## FHIT (Bis(5'-adenosyl)-triphosphatase), Bos taurus

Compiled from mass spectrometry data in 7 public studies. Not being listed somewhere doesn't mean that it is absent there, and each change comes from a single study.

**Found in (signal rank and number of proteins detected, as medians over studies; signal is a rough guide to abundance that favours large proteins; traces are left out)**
• 4-6 cell embryo  no. 420 of 1600 (1 study)
• embryo  no. 480 of 1700 (1 study)
• 8-12 cell embryo  no. 530 of 1600 (1 study)
• blastocyst  no. 1100 of 2200 (2 studies, 940 to 1200)
• submandibular gland  no. 1700 of 3100 (1 study)
• sperm  no. 1700 of 2500 (1 study)
• anterior pituitary  no. 2500 of 3800 (1 study)
• kidney  no. 3200 of 5200 (1 study)